Title: flaD (Flagellin D), Vibrio cholerae

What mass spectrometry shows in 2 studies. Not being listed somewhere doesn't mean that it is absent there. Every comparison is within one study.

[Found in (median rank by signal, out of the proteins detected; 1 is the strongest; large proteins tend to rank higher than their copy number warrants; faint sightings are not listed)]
- cultured cells | rank 51 of 2200 (1 study)

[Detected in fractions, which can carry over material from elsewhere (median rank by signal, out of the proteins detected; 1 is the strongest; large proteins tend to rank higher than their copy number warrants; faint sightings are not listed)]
- cultured cells, membranes | rank 17 of 1700 (1 study)

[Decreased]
- rpoN knockout vs wild type [Vibrio cholerae cells]: 5.5-fold (n=4)
- rpoN knockout vs parent strain [Vibrio cholerae N16961 cells]: 7.4-fold (n=4)